Mus musculus Paired immunoglobulin-like type 2 receptor alpha (Pilra)

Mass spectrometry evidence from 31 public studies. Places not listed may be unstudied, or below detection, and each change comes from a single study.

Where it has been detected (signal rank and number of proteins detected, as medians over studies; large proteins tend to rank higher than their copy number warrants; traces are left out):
- bone marrow neutrophils; no. 570 of 4100 (2 studies, 420 to 730)
- immortalized bone marrow-derived macrophages; no. 730 of 3500 (3 studies, 590 to 3100)
- pelvis; no. 1300 of 6100 (1 study)
- Hoxb8-derived macrophages; no. 1400 of 5100 (2 studies, 1000 to 1800)
- forearm bone; no. 1700 of 6400 (1 study)
- femur; no. 1700 of 6200 (1 study)
- calvaria; no. 1600 of 4600 (1 study)
- lung neutrophils; no. 1600 of 4200 (1 study)
- synovial fluid; no. 1300 of 2000 (1 study)
- J774A.1 cells; no. 2400 of 5900 (1 study)
- peritoneal macrophages; no. 3100 of 6800 (1 study)
- BMA3.1A7 cells; no. 3000 of 5500 (1 study)
- spleen; no. 3700 of 8400 (2 studies, 3500 to 3900)
- preosteoclasts; no. 3200 of 5600 (1 study)
- spinal cord macrophages; no. 4300 of 8400 (1 study)
- AML cells; no. 3600 of 5600 (1 study)
- liver; no. 4600 of 6700 (2 studies, 3100 to 6100)
- CD8+ T cells; no. 5100 of 7700 (1 study)

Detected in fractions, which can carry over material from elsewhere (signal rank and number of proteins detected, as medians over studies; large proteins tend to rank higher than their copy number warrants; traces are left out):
- pancreatic cancer cells, cell surface; no. 110 of 590 (1 study)

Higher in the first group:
- bone marrow-derived macrophages differentiated in vitro with M-CSF from C57BL/6J mice | LPS (10 ng/ml, 24 h) vs untreated | 2.5x (n=4)
- immortalized adult-derived mouse microglial (IMG) cells | LPS (24 h) vs untreated, in wild type cells | 26x (n=3)
- immortalized adult-derived mouse microglial (IMG) cells | LPS (24 h) vs untreated, in Kdm5b knockout cells | 24x (n=3)
- immortalised bone marrow-derived macrophages (iBMDM) from mice, control sgRNA | LPS (12 h) vs untreated | 2.8x (n=4)
- immortalized bone-marrow-derived macrophages from mice | Pam3CSK4 priming then transfected Kdo2-lipid A vs untreated | quantified only in Primed + Kdo2 (n=3)
- immortalized mouse macrophages (wild type) | LPS (6 h) vs untreated | 2.8x (n=3)
- immortalized mouse macrophages (wild type) | LPS (24 h) vs untreated | 6.3x (n=3)
- immortalized mouse macrophages with CRISPR MARCKS knockout | LPS (6 h) vs untreated, in MARCKS knockout cells | 1.8x (n=3)
- immortalized mouse macrophages with CRISPR MARCKS knockout | LPS (24 h) vs untreated, in MARCKS knockout cells | 4.5x (n=3)
- J774.2 mouse macrophage cells | Mycobacterium tuberculosis infection (MOI 5, 24 h) vs uninfected | 2.6x (n=3)
- Lin-negative leukemia stem cells sorted from spleens of leukemic mice | Slc6a6 (TauT) knockout vs wild type | 4.2x (n=5)
- macrophages differentiated in culture from mouse Hoxb8 progenitors with M-CSF | poly(I:C) (10 µg/ml, 24 h) vs untrained | 2.2x (n=4)
- cultured primary mouse mast cells | IgE and IL-33 vs untreated | 3.8x (n=4)
- cultured primary mouse mast cells | IL-4 and IL-33 vs untreated | 2.5x (n=4)
- cultured primary mouse mast cells | IgE, IL-4 and IL-33 vs untreated | 1.9x (n=4)
- back skin of adult mice | imiquimod with vehicle gel vs vehicle gel only | 2.6x (n=6)

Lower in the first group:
- primary hepatocytes isolated from liver of adult male C57BL/6NTac mice and 2D-cultured vs liver of adult male C57BL/6NTac mice | 24 h 2D culture of primary hepatocytes vs whole liver | quantified only in Liver (n=8)

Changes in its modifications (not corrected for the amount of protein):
- S246 phosphorylation (Q2YFS3): mouse Ba/F3 pro-B cells expressing JAK2 | JAK2 V617F vs wild-type JAK2, both untreated | quantified only in WT untreated (n=4)